## Whole-cell proteome of human PC3 prostate cancer cells compared with benign RWPE-1 prostate epithelial cells [1-486 of 3406]

PC3 is an androgen-receptor-negative prostate adenocarcinoma line derived from a bone metastasis. RWPE-1 is a benign prostate epithelial line immortalized with human papillomavirus 18. Both lines were grown in the same minimal essential medium with fetal bovine serum, and total RIPA lysates were analysed to survey how peroxisomal and redox proteins differ between malignant and benign prostate cells.

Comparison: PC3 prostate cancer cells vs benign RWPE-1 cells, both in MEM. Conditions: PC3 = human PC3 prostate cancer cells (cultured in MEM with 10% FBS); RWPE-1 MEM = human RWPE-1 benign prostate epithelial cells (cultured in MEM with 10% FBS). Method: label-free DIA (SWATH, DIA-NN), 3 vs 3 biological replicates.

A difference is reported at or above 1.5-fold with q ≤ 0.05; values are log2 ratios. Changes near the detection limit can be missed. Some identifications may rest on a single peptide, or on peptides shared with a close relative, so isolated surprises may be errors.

Of 6868 proteins compared, 1780 were higher and 1626 lower in “PC3” than in “RWPE-1 MEM”.

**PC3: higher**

| gene | accession | log2 fold change |
| --- | --- | --- |
| VIM | P08670 | +7.6 |
| MARCKSL1 | P49006 | +6.6 |
| COL6A1 | P12109 | +6.2 |
| FABP4 | P15090 | +5.0 |
| SCCPDH | Q8NBX0 | +5.0 |
| APOBEC3C | Q9NRW3 | +4.7 |
| MX1 | P20591 | +4.5 |
| CAPS | Q13938 | +4.5 |
| TUBA1A | Q71U36 | +4.5 |
| PYGB | P11216 | +4.3 |
| TUBB3 | Q13509 | +4.3 |
| FOSL1 | P15407 | +4.3 |
| ANPEP | P15144 | +4.2 |
| CDC42EP2 | O14613 | +4.0 |
| GAA | P10253 | +4.0 |
| TM7SF2 | O76062 | +4.0 |
| ZYX | Q15942 | +3.9 |
| DDHD1 | Q8NEL9 | +3.9 |
| ARHGAP29 | Q52LW3 | +3.9 |
| ALDH5A1 | P51649 | +3.9 |
| ISG15 | P05161 | +3.9 |
| NRP1 | O14786 | +3.8 |
| GBA2 | Q9HCG7 | +3.7 |
| FLNC | Q14315 | +3.6 |
| P4HA1 | P13674 | +3.6 |
| NHERF2 | Q15599 | +3.6 |
| HSPG2 | P98160 | +3.5 |
| ADGRE5 | P48960 | +3.5 |
| MAP2K6 | P52564 | +3.5 |
| FSCN1 | Q16658 | +3.5 |
| RBP7 | Q96R05 | +3.4 |
| HID1 | Q8IV36 | +3.4 |
| P3H1 | Q32P28 | +3.4 |
| ACP6 | Q9NPH0 | +3.3 |
| C2CD2 | Q9Y426 | +3.3 |
| CAP2 | P40123 | +3.3 |
| MUC5B | Q9HC84 | +3.3 |
| FBP1 | P09467 | +3.2 |
| ANXA6 | P08133 | +3.2 |
| CAMK2B | Q13554 | +3.2 |
| PYGL | P06737 | +3.2 |
| TACC1 | O75410 | +3.2 |
| PODXL | O00592 | +3.1 |
| OAS3 | Q9Y6K5 | +3.1 |
| OTULINL | Q9NUU6 | +3.1 |
| S100A6 | P06703 | +3.1 |
| NUDT8 | Q8WV74 | +3.0 |
| GSTM3 | P21266 | +3.0 |
| DDAH2 | O95865 | +3.0 |
| SMAP2 | Q8WU79 | +3.0 |
| UTRN | P46939 | +3.0 |
| LRCH3 | Q96II8 | +3.0 |
| ST3GAL1 | Q11201 | +2.9 |
| PGM2L1 | Q6PCE3 | +2.9 |
| CRYL1 | Q9Y2S2 | +2.9 |
| FHL1 | Q13642 | +2.9 |
| LXN | Q9BS40 | +2.9 |
| SLC12A2 | P55011 | +2.9 |
| CRYZ | Q08257 | +2.9 |
| LAMB2 | P55268 | +2.9 |
| RAB27B | O00194 | +2.9 |
| NFATC2 | Q13469 | +2.9 |
| MAGED1 | Q9Y5V3 | +2.9 |
| CBR3 | O75828 | +2.9 |
| UPP1 | Q16831 | +2.8 |
| STING1 | Q86WV6 | +2.8 |
| TNFRSF21 | O75509 | +2.8 |
| HPGD | P15428 | +2.8 |
| FUCA1 | P04066 | +2.8 |
| CDK5 | Q00535 | +2.8 |
| SPATA20 | Q8TB22 | +2.8 |
| SGSH | P51688 | +2.8 |
| SEPTIN6 | Q14141 | +2.8 |
| TWF2 | Q6IBS0 | +2.8 |
| HPCAL1 | P37235 | +2.8 |
| TMEM230 | Q96A57 | +2.7 |
| EPHX2 | P34913 | +2.7 |
| SH3KBP1 | Q96B97 | +2.7 |
| VCL | P18206 | +2.7 |
| GSTK1 | Q9Y2Q3 | +2.7 |
| IRS1 | P35568 | +2.7 |
| ABCD1 | P33897 | +2.7 |
| ZC2HC1A | Q96GY0 | +2.7 |
| SERPINB6 | P35237 | +2.6 |
| ICAM1 | P05362 | +2.6 |
| ANKMY2 | Q8IV38 | +2.6 |
| RAC2 | P15153 | +2.6 |
| GSDMD | P57764 | +2.6 |
| CALU | O43852 | +2.6 |
| FSTL1 | Q12841 | +2.6 |
| NT5DC3 | Q86UY8 | +2.6 |
| RTL8A | Q9BWD3 | +2.6 |
| FLNB | O75369 | +2.6 |
| PRKAR1A | P10644 | +2.6 |
| GDAP1 | Q8TB36 | +2.6 |
| SH3BGRL | O75368 | +2.5 |
| FERMT2 | Q96AC1 | +2.5 |
| LGALS1 | P09382 | +2.5 |
| SLC35F2 | Q8IXU6 | +2.5 |
| ABHD6 | Q9BV23 | +2.5 |
| ACTN1 | P12814 | +2.5 |
| MYDGF | Q969H8 | +2.5 |
| MSANTD2 | Q6P1R3 | +2.5 |
| RAB3D | O95716 | +2.5 |
| FUT8 | Q9BYC5 | +2.5 |
| CORO1A | P31146 | +2.5 |
| ITM2C | Q9NQX7 | +2.5 |
| PDIA4 | P13667 | +2.5 |
| ENO2 | P09104 | +2.4 |
| PXN | P49023 | +2.4 |
| MKRN2 | Q9H000 | +2.4 |
| B4GAT1 | O43505 | +2.4 |
| TK1 | P04183 | +2.4 |
| ITGA3 | P26006 | +2.4 |
| SMTN | P53814 | +2.4 |
| TANC2 | Q9HCD6 | +2.4 |
| EXD2 | Q9NVH0 | +2.4 |
| MAP1B | P46821 | +2.4 |
| SDF4 | Q9BRK5 | +2.4 |
| NEBL | O76041 | +2.4 |
| POGLUT3 | Q7Z4H8 | +2.4 |

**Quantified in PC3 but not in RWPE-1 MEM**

| symbol | accession | replicates detected |
| --- | --- | --- |
| MSMP | Q1L6U9 | 3/3 |
| HSD17B2 | P37059 | 3/3 |
| CRABP1 | P29762 | 3/3 |
| SERPINE2 | P07093 | 3/3 |
| TSPAN8 | P19075 | 3/3 |
| SPRY4 | Q9C004 | 3/3 |
| GALM | Q96C23 | 3/3 |
| CTHRC1 | Q96CG8 | 3/3 |
| FBP2 | O00757 | 3/3 |
| REEP6 | Q96HR9 | 3/3 |
| GSTM2 | P28161 | 3/3 |
| SOD3 | P08294 | 3/3 |
| TM4SF1 | P30408 | 3/3 |
| SPARC | P09486 | 3/3 |
| TRIM9 | Q9C026 | 3/3 |
| NT5E | P21589 | 3/3 |
| FCGRT | P55899 | 3/3 |
| PFKFB4 | Q16877 | 3/3 |
| GAMT | Q14353 | 3/3 |
| SYNGR1 | O43759 | 3/3 |
| FN1 | P02751 | 3/3 |
| ETV4 | P43268 | 3/3 |
| DPYSL4 | O14531 | 3/3 |
| ASB9 | Q96DX5 | 3/3 |
| TWSG1 | Q9GZX9 | 3/3 |
| TMEM263 | Q8WUH6 | 3/3 |
| TNFRSF18 | Q9Y5U5 | 3/3 |
| SNTB1 | Q13884 | 3/3 |
| TIMP1 | P01033 | 3/3 |
| PRKACB | P22694 | 3/3 |
| HOXB13 | Q92826 | 3/3 |
| SEPTIN5 | Q99719 | 3/3 |
| CDH11 | P55287 | 3/3 |
| PLA2G4A | P47712 | 3/3 |
| NF2 | P35240 | 3/3 |
| MRC2 | Q9UBG0 | 3/3 |
| KCNMA1 | Q12791 | 3/3 |
| AADAT | Q8N5Z0 | 3/3 |
| KRT20 | P35900 | 3/3 |
| ANKRD40 | Q6AI12 | 3/3 |
| CNTNAP1 | P78357 | 3/3 |
| EML1 | O00423 | 3/3 |
| CERS4 | Q9HA82 | 3/3 |
| DCBLD2 | Q96PD2 | 3/3 |
| HCLS1 | P14317 | 3/3 |
| APOBEC3G | Q9HC16 | 3/3 |
| TRIM58 | Q8NG06 | 3/3 |
| EPDR1 | Q9UM22 | 3/3 |
| PHLDA1 | Q8WV24 | 3/3 |
| FAM241B | Q96D05 | 3/3 |
| ODC1 | P11926 | 3/3 |
| LOXL1 | Q08397 | 3/3 |
| PARVB | Q9HBI1 | 3/3 |
| GRB10 | Q13322 | 3/3 |
| B3GALNT1 | O75752 | 3/3 |
| RAP1GAP2 | Q684P5 | 3/3 |
| CHRM3 | P20309 | 3/3 |
| GCHFR | P30047 | 3/3 |
| ARHGEF6 | Q15052 | 3/3 |
| CPQ | Q9Y646 | 3/3 |
| GPAT3 | Q53EU6 | 3/3 |
| LPAR1 | Q92633 | 3/3 |
| CAPN5 | O15484 | 3/3 |
| BTN3A3 | O00478 | 3/3 |
| PRR11 | Q96HE9 | 3/3 |
| B3GNT5 | Q9BYG0 | 3/3 |
| MAPT | P10636 | 3/3 |
| LPXN | O60711 | 3/3 |
| ITGB2 | P05107 | 3/3 |
| TTC7B | Q86TV6 | 3/3 |
| COL13A1 | Q5TAT6 | 3/3 |
| MAP4K2 | Q12851 | 3/3 |
| LTBP1 | Q14766 | 3/3 |
| SYT16 | Q17RD7 | 3/3 |
| WNK4 | Q96J92 | 3/3 |
| ANO1 | Q5XXA6 | 3/3 |
| NOVA1 | P51513 | 3/3 |
| STX2 | P32856 | 3/3 |
| RPAIN | Q86UA6 | 3/3 |
| GRAMD1B | Q3KR37 | 3/3 |
| AK5 | Q9Y6K8 | 3/3 |
| SARDH | Q9UL12 | 3/3 |
| IDO1 | P14902 | 3/3 |
| TNXB | P22105 | 3/3 |
| RASSF8 | Q8NHQ8 | 3/3 |
| FAM131B | Q86XD5 | 3/3 |
| ATL1 | Q8WXF7 | 3/3 |
| UBE2W | Q96B02 | 3/3 |
| ARHGAP45 | Q92619 | 3/3 |
| SLC43A1 | O75387 | 3/3 |
| PTPRJ | Q12913 | 3/3 |
| SNTA1 | Q13424 | 3/3 |
| NEGR1 | Q7Z3B1 | 3/3 |
| CNTNAP3B/CNTNAP3 | Q96NU0 | 3/3 |
| TSPAN6 | O43657 | 3/3 |
| ACHE | P22303 | 3/3 |
| UBASH3B | Q8TF42 | 3/3 |
| GFPT2 | O94808 | 3/3 |
| ROGDI | Q9GZN7 | 3/3 |
| RAB6B | Q9NRW1 | 3/3 |
| COL18A1 | P39060 | 3/3 |
| SVIP | Q8NHG7 | 3/3 |
| RCAN3 | Q9UKA8 | 3/3 |
| PRTFDC1 | Q9NRG1 | 3/3 |
| SLC2A10 | O95528 | 3/3 |
| SLAIN1 | Q8ND83 | 3/3 |
| STEAP2 | Q8NFT2 | 3/3 |
| MIS18A | Q9NYP9 | 3/3 |
| PLEKHG5 | O94827 | 3/3 |
| P2RX4 | Q99571 | 3/3 |
| PLTP | P55058 | 3/3 |
| LMBR1 | Q8WVP7 | 3/3 |
| FBN2 | P35556 | 3/3 |
| UBR3 | Q6ZT12 | 3/3 |
| INPP4A | Q96PE3 | 3/3 |
| TNC | P24821 | 3/3 |
| RWDD2B | P57060 | 3/3 |
| TUBB2B | Q9BVA1 | 3/3 |
| WDR35 | Q9P2L0 | 3/3 |
| MAP9 | Q49MG5 | 3/3 |
| JCAD | Q9P266 | 3/3 |
| IGFBP6 | P24592 | 3/3 |

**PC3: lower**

| gene | accession | log2 fold change |
| --- | --- | --- |
| STOM | P27105 | -6.6 |
| PTGES | O14684 | -6.3 |
| CRYAB | P02511 | -5.6 |
| TACSTD2 | P09758 | -5.6 |
| CAVIN1 | Q6NZI2 | -5.3 |
| H1-4 | P10412 | -5.0 |
| STEAP4 | Q687X5 | -4.9 |
| ASS1 | P00966 | -4.7 |
| MAOA | P21397 | -4.2 |
| MAP2 | P11137 | -4.2 |
| CKMT1A | P12532 | -4.1 |
| PDCD4 | Q53EL6 | -4.0 |
| CYBRD1 | Q53TN4 | -4.0 |
| AUH | Q13825 | -4.0 |
| ALDH2 | P05091 | -3.9 |
| CAV1 | Q03135 | -3.8 |
| ARHGDIB | P52566 | -3.8 |
| HTRA1 | Q92743 | -3.5 |
| SELENOH | Q8IZQ5 | -3.5 |
| SLC7A5 | Q01650 | -3.4 |
| SERPINB13 | Q9UIV8 | -3.4 |
| NNMT | P40261 | -3.4 |
| GHITM | Q9H3K2 | -3.3 |
| HSPB1 | P04792 | -3.3 |
| PERP | Q96FX8 | -3.3 |
| S100A14 | Q9HCY8 | -3.3 |
| CD82 | P27701 | -3.2 |
| IRF6 | O14896 | -3.2 |
| ELF1 | P32519 | -3.1 |
| FKBP5 | Q13451 | -3.1 |
| SLC25A35 | Q3KQZ1 | -3.1 |
| SLC3A2 | P08195 | -3.1 |
| MFGE8 | Q08431 | -3.1 |
| SURF1 | Q15526 | -3.1 |
| GCLC | P48506 | -3.0 |
| CDKN2A | P42771 | -2.8 |
| STARD13 | Q9Y3M8 | -2.8 |
| CUTC | Q9NTM9 | -2.8 |
| S100P | P25815 | -2.8 |
| GLUD1 | P00367 | -2.8 |
| GSTP1 | P09211 | -2.8 |
| GPRC5A | Q8NFJ5 | -2.7 |
| MACROH2A1 | O75367 | -2.7 |
| MVP | Q14764 | -2.7 |
| EPPK1 | P58107 | -2.7 |
| BDH1 | Q02338 | -2.7 |
| JUP | P14923 | -2.7 |
| COQ7 | Q99807 | -2.6 |
| FAM169A | Q9Y6X4 | -2.6 |
| INPP1 | P49441 | -2.6 |
| ACSL1 | P33121 | -2.6 |
| LAD1 | O00515 | -2.6 |
| LYRM7 | Q5U5X0 | -2.6 |
| TJP2 | Q9UDY2 | -2.5 |
| CKB | P12277 | -2.5 |
| DSP | P15924 | -2.5 |
| MRRF | Q96E11 | -2.5 |
| MMAB | Q96EY8 | -2.5 |
| CLIC3 | O95833 | -2.5 |
| SFN | P31947 | -2.4 |
| MPC2 | O95563 | -2.4 |
| SH3YL1 | Q96HL8 | -2.4 |
| SULT1A3/SULT1A4 | P0DMM9 | -2.4 |
| TRIP6 | Q15654 | -2.4 |
| SARG | Q9BW04 | -2.4 |
| DUSP23 | Q9BVJ7 | -2.4 |
| DHCR24 | Q15392 | -2.4 |
| TMEM186 | Q96B77 | -2.4 |
| SLC16A7 | O60669 | -2.4 |
| EGFR | P00533 | -2.3 |
| GRB7 | Q14451 | -2.3 |
| GPX1 | P07203 | -2.3 |
| FOSL2 | P15408 | -2.3 |
| ABLIM1 | O14639 | -2.3 |
| IFI30 | P13284 | -2.3 |
| RXRA | P19793 | -2.2 |
| S100A2 | P29034 | -2.2 |
| MEAK7 | Q6P9B6 | -2.2 |
| AFDN | P55196 | -2.2 |
| SPPL2A | Q8TCT8 | -2.2 |
| COQ9 | O75208 | -2.2 |
| SPINT1 | O43278 | -2.2 |
| OCLN | Q16625 | -2.2 |
| FAM83H | Q6ZRV2 | -2.2 |
| TPM1 | P09493 | -2.2 |
| ESRP1 | Q6NXG1 | -2.2 |
| MCU | Q8NE86 | -2.2 |
| MGMT | P16455 | -2.1 |
| PLEKHA1 | Q9HB21 | -2.1 |
| BLMH | Q13867 | -2.1 |
| HACD2 | Q6Y1H2 | -2.1 |
| PPP1R13L | Q8WUF5 | -2.1 |
| TUFT1 | Q9NNX1 | -2.1 |
| ITPRIP | Q8IWB1 | -2.1 |
| CDH3 | P22223 | -2.1 |
| DDB2 | Q92466 | -2.1 |
| H1-3 | P16402 | -2.1 |
| LYPLA1 | O75608 | -2.1 |
| LIPA | P38571 | -2.1 |
| STAT3 | P40763 | -2.1 |
| COBLL1 | Q53SF7 | -2.1 |
| ANXA1 | P04083 | -2.1 |
| H1-10 | Q92522 | -2.1 |
| BCAM | P50895 | -2.1 |
| CDH1 | P12830 | -2.1 |
| GOT1 | P17174 | -2.1 |
| LCN2 | P80188 | -2.0 |
| IFI16 | Q16666 | -2.0 |
| NHEJ1 | Q9H9Q4 | -2.0 |
| PHLDA3 | Q9Y5J5 | -2.0 |
| NDUFAF2 | Q8N183 | -2.0 |
| PYCARD | Q9ULZ3 | -2.0 |
| ELF2 | Q15723 | -2.0 |
| RPLP1 | P05386 | -2.0 |
| CAST | P20810 | -2.0 |
| DDI2 | Q5TDH0 | -2.0 |
| BST2 | Q10589 | -2.0 |
| TACC2 | O95359 | -2.0 |
| NYX | Q9GZU5 | -2.0 |
| GPX4 | P36969 | -2.0 |
| NECTIN1 | Q15223 | -2.0 |

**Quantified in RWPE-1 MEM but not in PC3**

| gene name | accession | replicates detected |
| --- | --- | --- |
| ANXA8 | P13928 | 3/3 |
| PAFAH1B3 | Q15102 | 3/3 |
| ANXA8L1 | Q5VT79 | 3/3 |
| NAPRT | Q6XQN6 | 3/3 |
| CA2 | P00918 | 3/3 |
| GPNMB | Q14956 | 3/3 |
| GBA3 | Q9H227 | 3/3 |
| LITAF | Q99732 | 3/3 |
| GDA | Q9Y2T3 | 3/3 |
| PXMP4 | Q9Y6I8 | 3/3 |
| IL1RN | P18510 | 3/3 |
| HSPB8 | Q9UJY1 | 3/3 |
| IGFBP3 | P17936 | 3/3 |
| ALDH1A1 | P00352 | 3/3 |
| GNAQ | P50148 | 3/3 |
| CAVIN2 | O95810 | 3/3 |
| TMEM40 | Q8WWA1 | 3/3 |
| PSCA | O43653 | 3/3 |
| NLRP2 | Q9NX02 | 3/3 |
| ALDH16A1 | Q8IZ83 | 3/3 |
| PPP1R14C | Q8TAE6 | 3/3 |
| H1-1 | Q02539 | 3/3 |
| PRXL2A | Q9BRX8 | 3/3 |
| TMT1A | Q9H8H3 | 3/3 |
| TSTD1 | Q8NFU3 | 3/3 |
| PRAF2 | O60831 | 3/3 |
| ELMO3 | Q96BJ8 | 3/3 |
| RAB7B | Q96AH8 | 3/3 |
| CRYBG2 | Q8N1P7 | 3/3 |
| TIMP3 | P35625 | 3/3 |
| CDKN1A | P38936 | 3/3 |
| P3H2 | Q8IVL5 | 3/3 |
| F3 | P13726 | 3/3 |
| SIL1 | Q9H173 | 3/3 |
| CTNNA2 | P26232 | 3/3 |
| LIPE | Q05469 | 3/3 |
| RHOBTB3 | O94955 | 3/3 |
| ELF3 | P78545 | 3/3 |
| UNC5B | Q8IZJ1 | 3/3 |
| NECTIN4 | Q96NY8 | 3/3 |
| S100A9 | P06702 | 3/3 |
| NDRG2 | Q9UN36 | 3/3 |
| FXYD3 | Q14802 | 3/3 |
| CXADR | P78310 | 3/3 |
| INA | Q16352 | 3/3 |
| CAVIN3 | Q969G5 | 3/3 |
| CDKN1B | P46527 | 3/3 |
| TSPAN14 | Q8NG11 | 3/3 |
| SAA1 | P0DJI8 | 3/3 |
| KDF1 | Q8NAX2 | 3/3 |
| SULT1A1 | P50225 | 3/3 |
| UCHL1 | P09936 | 3/3 |
| ACTN2 | P35609 | 3/3 |
| LY6K | Q17RY6 | 3/3 |
| VSIR | Q9H7M9 | 3/3 |
| MSLN | Q13421 | 3/3 |
| PSTPIP2 | Q9H939 | 3/3 |
| LPCAT2 | Q7L5N7 | 3/3 |
| OGDHL | Q9ULD0 | 3/3 |
| FAM83B | Q5T0W9 | 3/3 |
| TINAGL1 | Q9GZM7 | 3/3 |
| PROM2 | Q8N271 | 3/3 |
| DGLUCY | Q7Z3D6 | 3/3 |
| PLPP2 | O43688 | 3/3 |
| ELOVL7 | A1L3X0 | 3/3 |
| COL7A1 | Q02388 | 3/3 |
| ENTPD2 | Q9Y5L3 | 3/3 |
| ABCA12 | Q86UK0 | 3/3 |
| UBE2B | P63146 | 3/3 |
| MAP7D2 | Q96T17 | 3/3 |
| SOX15 | O60248 | 3/3 |
| POF1B | Q8WVV4 | 3/3 |
| CAV2 | P51636 | 3/3 |
| B4GALNT2 | Q8NHY0 | 3/3 |
| ACOT11 | Q8WXI4 | 3/3 |
| FUT3/FUT5 | P21217 | 3/3 |
| NDFIP2 | Q9NV92 | 3/3 |
| FLRT3 | Q9NZU0 | 3/3 |
| EMB | Q6PCB8 | 3/3 |
| SDCBP2 | Q9H190 | 3/3 |
| UPK3BL1/UPK3BL2 | B0FP48 | 3/3 |
| STARD5 | Q9NSY2 | 3/3 |
| LDAH | Q9H6V9 | 3/3 |
| EFEMP1 | Q12805 | 3/3 |
| ITGB6 | P18564 | 3/3 |
| ZNF385A | Q96PM9 | 3/3 |
| SLC2A5 | P22732 | 3/3 |
| GDPD3 | Q7L5L3 | 3/3 |
| NCS1 | P62166 | 3/3 |
| DAPK2 | Q9UIK4 | 3/3 |
| PPFIBP2 | Q8ND30 | 3/3 |
| SLC38A5 | Q8WUX1 | 3/3 |
| SLC1A3 | P43003 | 3/3 |
| RARG | P13631 | 3/3 |
| ECHDC3 | Q96DC8 | 3/3 |
| SCNN1A | P37088 | 3/3 |
| ZNF512 | Q96ME7 | 3/3 |
| TAPBPL | Q9BX59 | 3/3 |
| LY6D | Q14210 | 3/3 |
| FAM83G | A6ND36 | 3/3 |
| DUOX1 | Q9NRD9 | 3/3 |
| DLX3 | O60479 | 3/3 |
| CLDN7 | O95471 | 3/3 |
| CYB5R2 | Q6BCY4 | 3/3 |
| ZBTB7B | O15156 | 3/3 |
| IGSF3 | O75054 | 3/3 |
| ANKRD2 | Q9GZV1 | 3/3 |
| FOXO6 | A8MYZ6 | 3/3 |
| ARHGAP10 | A1A4S6 | 3/3 |
| IGFBP7 | Q16270 | 3/3 |
| PCDH1 | Q08174 | 3/3 |
| LMBRD1 | Q9NUN5 | 3/3 |
| RNASE7 | Q9H1E1 | 3/3 |
| TRAF3IP2 | O43734 | 3/3 |
| ATXN7L3B | Q96GX2 | 3/3 |
| MAB21L4 | Q08AI8 | 3/3 |
| CIC | Q96RK0 | 3/3 |
| EFNA1 | P20827 | 3/3 |
| TMLHE | Q9NVH6 | 3/3 |
| ZFAND5 | O76080 | 3/3 |
| DUSP14 | O95147 | 3/3 |
| AKR1C2 | P52895 | 3/3 |

Vimentin is strongly higher in PC3, while epithelial proteins such as TACSTD2, PERP, S100A14 and IRF6 are lower, in line with the known mesenchymal-like character of PC3. Caveolae components CAVIN1 and CAV1 are also much lower in PC3. These are two unrelated lines from different donors, and RWPE-1 is usually grown in keratinocyte serum-free medium, so differences reflect cell origin and adaptation as well as malignancy.